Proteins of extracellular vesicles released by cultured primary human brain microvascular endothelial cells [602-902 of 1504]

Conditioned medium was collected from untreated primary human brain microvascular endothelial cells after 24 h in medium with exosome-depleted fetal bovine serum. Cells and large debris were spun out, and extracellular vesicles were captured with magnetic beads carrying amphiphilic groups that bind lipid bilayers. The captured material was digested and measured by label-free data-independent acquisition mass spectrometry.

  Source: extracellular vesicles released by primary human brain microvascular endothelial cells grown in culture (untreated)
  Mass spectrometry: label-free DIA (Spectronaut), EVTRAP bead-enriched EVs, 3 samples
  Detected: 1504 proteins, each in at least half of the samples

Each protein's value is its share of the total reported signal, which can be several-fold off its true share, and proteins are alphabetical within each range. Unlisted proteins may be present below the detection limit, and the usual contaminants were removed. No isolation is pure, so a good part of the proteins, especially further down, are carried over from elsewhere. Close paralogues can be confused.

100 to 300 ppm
gene	accession	protein name
ACAT1	P24752	Acetyl-CoA acetyltransferase, mitochondrial
ADK	P55263	Adenosine kinase
AP2M1	Q96CW1	AP-2 complex subunit mu
CFL2	Q9Y281	Cofilin-2
CLSTN3	Q9BQT9	Calsyntenin-3
COL9A1	P20849	Collagen alpha-1(IX) chain
COPB1	P53618	Coatomer subunit beta
ERP44	Q9BS26	Endoplasmic reticulum resident protein 44
FHL2	Q14192	Four and a half LIM domains protein 2
GALK1	P51570	Galactokinase
GALNT2	Q10471	Polypeptide N-acetylgalactosaminyltransferase 2
GSS	P48637	Glutathione synthetase
LIPG	Q9Y5X9	Endothelial lipase
MAPRE1	Q15691	Microtubule-associated protein RP/EB family member 1
MPST	P25325	3-mercaptopyruvate sulfurtransferase
PAFAH1B3	Q15102	Platelet-activating factor acetylhydrolase IB subunit alpha1
PSMC3	P17980	26S proteasome regulatory subunit 6A
PSMD4	P55036	26S proteasome non-ATPase regulatory subunit 4
PSMD7	P51665	26S proteasome non-ATPase regulatory subunit 7
PSME1	Q06323	Proteasome activator complex subunit 1
PTK7	Q13308	Inactive tyrosine-protein kinase 7
RCC2	Q9P258	Protein RCC2
RNPEP	Q9H4A4	Aminopeptidase B
RPL13	P26373	Large ribosomal subunit protein eL13
RPL7A	P62424	Large ribosomal subunit protein eL8
RPS10	P46783	Small ribosomal subunit protein eS10
RPS19	P39019	Small ribosomal subunit protein eS19
SEC31A	O94979	Protein transport protein Sec31A
SEPTIN9	Q9UHD8	Septin-9
SNX3	O60493	Sorting nexin-3
SPON1	Q9HCB6	Spondin-1
SRM	P19623	Spermidine synthase
VPS29	Q9UBQ0	Vacuolar protein sorting-associated protein 29

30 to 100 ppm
gene	accession	description
ABI3BP	Q7Z7G0	Target of Nesh-SH3
ACO2	Q99798	Aconitate hydratase, mitochondrial
ACOT7	O00154	Cytosolic acyl coenzyme A thioester hydrolase
ADRM1	Q16186	Proteasomal ubiquitin receptor ADRM1
ADSL	P30566	Adenylosuccinate lyase
AIMP1	Q12904	Aminoacyl tRNA synthase complex-interacting multifunctional protein 1
AKR1A1	P14550	Aldo-keto reductase family 1 member A1
ALDOB	P05062	Fructose-bisphosphate aldolase B
AP1M1	Q9BXS5	AP-1 complex subunit mu-1
AP2A1	O95782	AP-2 complex subunit alpha-1
AP2A2	O94973	AP-2 complex subunit alpha-2
API5	Q9BZZ5	Apoptosis inhibitor 5
ARG1	P05089	Arginase-1
ARHGDIB	P52566	Rho GDP-dissociation inhibitor 2
ARPC1A	Q92747	Actin-related protein 2/3 complex subunit 1A
ATP1A1	P05023	Sodium/potassium-transporting ATPase subunit alpha-1
BLVRB	P30043	Flavin reductase (NADPH)
BMP1	P13497	Bone morphogenetic protein 1
BPGM	P07738	Bisphosphoglycerate mutase
BUB3	O43684	Mitotic checkpoint protein BUB3
C1QTNF5	Q9BXJ0	Complement C1q tumor necrosis factor-related protein 5
C1R	P00736	Complement C1r subcomponent
CAD	P27708	Multifunctional protein CAD
CALD1	Q05682	Caldesmon
CANX	P27824	Calnexin
CBFB	Q13951	Core-binding factor subunit beta
CCAR2	Q8N163	Cell cycle and apoptosis regulator protein 2
CD59	P13987	CD59 glycoprotein
CD9	P21926	CD9 antigen
CD93	Q9NPY3	Complement component C1q receptor
CHAD	O15335	Chondroadherin
CHST14	Q8NCH0	Carbohydrate sulfotransferase 14
CHST3	Q7LGC8	Carbohydrate sulfotransferase 3
CLTB	P09497	Clathrin light chain B
CMBL	Q96DG6	Carboxymethylenebutenolidase homolog
CNBP	P62633	CCHC-type zinc finger nucleic acid binding protein
CNN2	Q99439	Calponin-2
COL11A2	P13942	Collagen alpha-2(XI) chain
COL4A1	P02462	Collagen alpha-1(IV) chain
COPE	O14579	Coatomer subunit epsilon
COPS4	Q9BT78	COP9 signalosome complex subunit 4
CRIM1	Q9NZV1	Cysteine-rich motor neuron 1 protein
CTBP1	Q13363	C-terminal-binding protein 1
CTNNB1	P35222	Catenin beta-1
CTSC	P53634	Dipeptidyl peptidase 1
CTTN	Q14247	Src substrate cortactin
CUL4B	Q13620	Cullin-4B
DBN1	Q16643	Drebrin
DCHS1	Q96JQ0	Protocadherin-16
DDX17	Q92841	Probable ATP-dependent RNA helicase DDX17
DDX21	Q9NR30	Nucleolar RNA helicase 2
DHX15	O43143	ATP-dependent RNA helicase DHX15
DIPK2B	Q9H7Y0	Divergent protein kinase domain 2B
DKK1	O94907	Dickkopf-related protein 1
DLD	P09622	Dihydrolipoyl dehydrogenase, mitochondrial
DNAJB4	Q9UDY4	DnaJ homolog subfamily B member 4
DNAJC3	Q13217	DnaJ homolog subfamily C member 3
DNM1L	O00429	Dynamin-1-like protein
DNM2	P50570	Dynamin-2
DUT	P33316	Deoxyuridine 5'-triphosphate nucleotidohydrolase, mitochondrial
DYNC1I2	Q13409	Cytoplasmic dynein 1 intermediate chain 2
ECHS1	P30084	Enoyl-CoA hydratase, mitochondrial
EDN1	P05305	Endothelin-1
EEA1	Q15075	Early endosome antigen 1
EFEMP2	O95967	EGF-containing fibulin-like extracellular matrix protein 2
EIF1	P41567	Eukaryotic translation initiation factor 1
EIF2A	Q9BY44	Eukaryotic translation initiation factor 2A
EIF3B	P55884	Eukaryotic translation initiation factor 3 subunit B
EIF3CL/EIF3C	B5ME19	Eukaryotic translation initiation factor 3 subunit C-like protein
EIF3E	P60228	Eukaryotic translation initiation factor 3 subunit E
EIF3F	O00303	Eukaryotic translation initiation factor 3 subunit F
EIF3I	Q13347	Eukaryotic translation initiation factor 3 subunit I
EIF4B	P23588	Eukaryotic translation initiation factor 4B
EIF6	P56537	Eukaryotic translation initiation factor 6
ERH	P84090	Enhancer of rudimentary homolog
ETFA	P13804	Electron transfer flavoprotein subunit alpha, mitochondrial
ETFB	P38117	Electron transfer flavoprotein subunit beta
FABP5	Q01469	Fatty acid-binding protein 5
FARSA	Q9Y285	Phenylalanine--tRNA ligase alpha subunit
FERMT2	Q96AC1	Fermitin family homolog 2
FH	P07954	Fumarate hydratase, mitochondrial
GET3	O43681	ATPase GET3
GFRA2	O00451	GDNF family receptor alpha-2
GLIPR2	Q9H4G4	Golgi-associated plant pathogenesis-related protein 1
GLRX3	O76003	Glutaredoxin-3
GMFB	P60983	Glia maturation factor beta
GMPPB	Q9Y5P6	Mannose-1-phosphate guanylyltransferase catalytic subunit beta
GMPR2	Q9P2T1	GMP reductase 2
GMPS	P49915	GMP synthase [glutamine-hydrolyzing]
GPI	P06744	Glucose-6-phosphate isomerase
GRHPR	Q9UBQ7	Glyoxylate reductase/hydroxypyruvate reductase
GSR	P00390	Glutathione reductase, mitochondrial
H1-2	P16403	Histone H1.2
HDGF	P51858	Hepatoma-derived growth factor
HDLBP	Q00341	Vigilin
HGD	Q93099	Homogentisate 1,2-dioxygenase
HMCN1	Q96RW7	Hemicentin-1
HNRNPA3	P51991	Heterogeneous nuclear ribonucleoprotein A3
HNRNPDL	O14979	Heterogeneous nuclear ribonucleoprotein D-like
HNRNPF	P52597	Heterogeneous nuclear ribonucleoprotein F
HNRNPR	O43390	Heterogeneous nuclear ribonucleoprotein R
HNRNPUL2	Q1KMD3	Heterogeneous nuclear ribonucleoprotein U-like protein 2
HPRT1	P00492	Hypoxanthine-guanine phosphoribosyltransferase
HSPA13	P48723	Heat shock 70 kDa protein 13
HYOU1	Q9Y4L1	Hypoxia up-regulated protein 1
IARS1	P41252	Isoleucine--tRNA ligase, cytoplasmic
IFI16	Q16666	Gamma-interferon-inducible protein 16
IMPDH2	P12268	Inosine-5'-monophosphate dehydrogenase 2
INHBA	P08476	Inhibin beta A chain
IPO5	O00410	Importin-5
IPO9	Q96P70	Importin-9
JPT1	Q9UK76	Jupiter microtubule associated homolog 1
KIF5B	P33176	Kinesin-1 heavy chain
KRT18	P05783	Keratin, type I cytoskeletal 18
LAMP2	P13473	Lysosome-associated membrane glycoprotein 2
LAP3	P28838	Cytosol aminopeptidase
LGALSL	Q3ZCW2	Galectin-related protein
LIMS1	P48059	LIM and senescent cell antigen-like-containing domain protein 1
LMAN2	Q12907	Vesicular integral-membrane protein VIP36
LOX	P28300	Protein-lysine 6-oxidase
LSM3	P62310	U6 snRNA-associated Sm-like protein LSm3
MACF1	_ITGQLESLESR_.2	
MAGOHB	Q96A72	Protein mago nashi homolog 2
MAP1LC3B2/MAP1LC3B	A6NCE7	Microtubule-associated protein 1 light chain 3 beta 2
MAP2K2	P36507	Dual specificity mitogen-activated protein kinase kinase 2
MAPRE2	Q15555	Microtubule-associated protein RP/EB family member 2
MARCKSL1	P49006	MARCKS-related protein
MAT2B	Q9NZL9	Methionine adenosyltransferase 2 subunit beta
MATN3	O15232	Matrilin-3
MCTS1	Q9ULC4	Malignant T-cell-amplified sequence 1
MDH1	P40925	Malate dehydrogenase, cytoplasmic
ME1	P48163	NADP-dependent malic enzyme
MGAT1	P26572	Alpha-1,3-mannosyl-glycoprotein 2-beta-N-acetylglucosaminyltransferase
MGAT2	Q10469	Alpha-1,6-mannosyl-glycoprotein 2-beta-N-acetylglucosaminyltransferase
MMRN2	Q9H8L6	Multimerin-2
NAE1	Q13564	NEDD8-activating enzyme E1 regulatory subunit
NAGK	Q9UJ70	N-acetyl-D-glucosamine kinase
NIBAN2	Q96TA1	Protein Niban 2
NID2	Q14112	Nidogen-2
NSF	P46459	Vesicle-fusing ATPase
NSFL1C	Q9UNZ2	NSFL1 cofactor p47
NUCB2	P80303	Nucleobindin-2
NUDT4	Q9NZJ9	Diphosphoinositol polyphosphate phosphohydrolase 2
OLA1	Q9NTK5	Obg-like ATPase 1
OSTF1	Q92882	Osteoclast-stimulating factor 1
OTUB1	Q96FW1	Ubiquitin thioesterase OTUB1
P3H1	Q32P28	Prolyl 3-hydroxylase 1
PAFAH1B1	P43034	Platelet-activating factor acetylhydrolase IB subunit beta
PARP1	P09874	Poly [ADP-ribose] polymerase 1
PCDHGC3	Q9UN70	Protocadherin gamma-C3
PCMT1	P22061	Protein-L-isoaspartate(D-aspartate) O-methyltransferase
PCNA	P12004	Proliferating cell nuclear antigen
PDCD10	Q9BUL8	Programmed cell death protein 10
PDCD5	O14737	Programmed cell death protein 5
PDLIM1	O00151	PDZ and LIM domain protein 1
PDLIM5	Q96HC4	PDZ and LIM domain protein 5
PDLIM7	Q9NR12	PDZ and LIM domain protein 7
PFAS	O15067	Phosphoribosylformylglycinamidine synthase
PFDN1	O60925	Prefoldin subunit 1
PFDN2	Q9UHV9	Prefoldin subunit 2
PFKL	P17858	ATP-dependent 6-phosphofructokinase, liver type
PFKM	P08237	ATP-dependent 6-phosphofructokinase, muscle type
PGLYRP2	Q96PD5	N-acetylmuramoyl-L-alanine amidase
PGM1	P36871	Phosphoglucomutase-1
PHB2	Q99623	Prohibitin-2
PKDCC	Q504Y2	Extracellular tyrosine-protein kinase PKDCC
PLOD2	O00469	Procollagen-lysine,2-oxoglutarate 5-dioxygenase 2
PLXDC2	Q6UX71	Plexin domain-containing protein 2
PMM2	O15305	Phosphomannomutase 2
PPIC	P45877	Peptidyl-prolyl cis-trans isomerase C
PPP1CB	P62140	Serine/threonine-protein phosphatase PP1-beta catalytic subunit
PPP1R14B	Q96C90	Protein phosphatase 1 regulatory subunit 14B
PPP1R7	Q15435	Protein phosphatase 1 regulatory subunit 7
PRKACA	P17612	cAMP-dependent protein kinase catalytic subunit alpha
PRPF19	Q9UMS4	Pre-mRNA-processing factor 19
PRSS23	O95084	Serine protease 23
PSMB3	P49720	Proteasome subunit beta type-3
PSMB7	Q99436	Proteasome subunit beta type-7
PSMC1	P62191	26S proteasome regulatory subunit 4
PSMC5	P62195	26S proteasome regulatory subunit 8
PSMC6	P62333	26S proteasome regulatory subunit 10B
PSMD13	Q9UNM6	26S proteasome non-ATPase regulatory subunit 13
PSMD6	Q15008	26S proteasome non-ATPase regulatory subunit 6
PSMD9	O00233	26S proteasome non-ATPase regulatory subunit 9
PSME2	Q9UL46	Proteasome activator complex subunit 2
PSME3	P61289	Proteasome activator complex subunit 3
PSPC1	Q8WXF1	Paraspeckle component 1
PTGR1	Q14914	Prostaglandin reductase 1
PTPN11	Q06124	Tyrosine-protein phosphatase non-receptor type 11
PTPRD	P23468	Receptor-type tyrosine-protein phosphatase delta
PTPRS	Q13332	Receptor-type tyrosine-protein phosphatase S
PUF60	Q9UHX1	Poly(U)-binding-splicing factor PUF60
QKI	Q96PU8	KH domain-containing RNA-binding protein QKI
RAB10	P61026	Ras-related protein Rab-10
RAB1B	Q9H0U4	Ras-related protein Rab-1B
RAB2A	P61019	Ras-related protein Rab-2A
RAB8A	P61006	Ras-related protein Rab-8A
RALA	P11233	Ras-related protein Ral-A
RALB	P11234	Ras-related protein Ral-B
RANBP1	P43487	Ran-specific GTPase-activating protein
RANGAP1	P46060	Ran GTPase-activating protein 1
RBBP4	Q09028	Histone-binding protein RBBP4
RBM3	P98179	RNA-binding protein 3
RBMX	P38159	RNA-binding motif protein, X chromosome
RCC1	P18754	Regulator of chromosome condensation
RECK	O95980	Reversion-inducing cysteine-rich protein with Kazal motifs
RPL10	P27635	Large ribosomal subunit protein uL16
RPL14	P50914	Large ribosomal subunit protein eL14
RPL15	P61313	Large ribosomal subunit protein eL15
RPL23	P62829	Large ribosomal subunit protein uL14
RPL28	P46779	Large ribosomal subunit protein eL28
RPL38	P63173	Large ribosomal subunit protein eL38
RPL4	P36578	Large ribosomal subunit protein uL4
RPS23	P62266	Small ribosomal subunit protein uS12
RPS24	P62847	Small ribosomal subunit protein eS24
RPS25	P62851	Small ribosomal subunit protein eS25
RPS28	P62857	Small ribosomal subunit protein eS28
RRBP1	Q9P2E9	Ribosome-binding protein 1
RTCA	O00442	RNA 3'-terminal phosphate cyclase
RTCB	Q9Y3I0	RNA-splicing ligase RtcB homolog
RTN4	Q9NQC3	Reticulon-4
RTRAF	Q9Y224	RNA transcription, translation and transport factor protein
S100A10	P60903	Protein S100-A10
S100A16	Q96FQ6	Protein S100-A16
SAR1A	Q9NR31	Small COPII coat GTPase SAR1A
SBDS	Q9Y3A5	Ribosome maturation protein SBDS
SEPTIN7	Q16181	Septin-7
SERPINB6	P35237	Serpin B6
SET	Q01105	Protein SET
SF3A1	Q15459	Splicing factor 3A subunit 1
SF3B1	O75533	Splicing factor 3B subunit 1
SH3GL1	Q99961	Endophilin-A2
SHMT2	P34897	Serine hydroxymethyltransferase, mitochondrial
SNRPA	P09012	U1 small nuclear ribonucleoprotein A
SNRPA1	P09661	U2 small nuclear ribonucleoprotein A'
SNRPN/SNRPB	P63162	Small nuclear ribonucleoprotein-associated protein N
SRP14	P37108	Signal recognition particle 14 kDa protein
SRSF1	Q07955	Serine/arginine-rich splicing factor 1
SRSF2/SRSF8	Q01130	Serine/arginine-rich splicing factor 2
SRSF3	P84103	Serine/arginine-rich splicing factor 3
SSB	P05455	Lupus La protein
SSBP1	Q04837	Single-stranded DNA-binding protein, mitochondrial
SSRP1	Q08945	FACT complex subunit SSRP1
STAT1	P42224	Signal transducer and activator of transcription 1-alpha/beta
STX7	O15400	Syntaxin-7
SUB1	P53999	Activated RNA polymerase II transcriptional coactivator p15
SWAP70	Q9UH65	Switch-associated protein 70
TBCA	O75347	Tubulin-specific chaperone A
TIAL1	Q01085	Nucleolysin TIAR
TIGAR	Q9NQ88	Fructose-2,6-bisphosphatase TIGAR
TMOD3	Q9NYL9	Tropomodulin-3
TNC	P24821	Tenascin
TNXB	P22105	Tenascin-X
TPM1	P09493	Tropomyosin alpha-1 chain
TPP1	O14773	Tripeptidyl-peptidase 1
TPP2	P29144	Tripeptidyl-peptidase 2
TRAPPC3	O43617	Trafficking protein particle complex subunit 3
TTC1	Q99614	Tetratricopeptide repeat protein 1
TTYH3	Q9C0H2	Protein tweety homolog 3
TWF2	Q6IBS0	Twinfilin-2
TXNL1	O43396	Thioredoxin-like protein 1
UAP1	Q16222	UDP-N-acetylhexosamine pyrophosphorylase
UBE2I	P63279	SUMO-conjugating enzyme UBC9
UBE2N	P61088	Ubiquitin-conjugating enzyme E2 N
UGP2	Q16851	UTP--glucose-1-phosphate uridylyltransferase
VCAM1	P19320	Vascular cell adhesion protein 1
WFIKKN2	Q8TEU8	WAP, Kazal, immunoglobulin, Kunitz and NTR domain-containing protein 2
XPO1	O14980	Exportin-1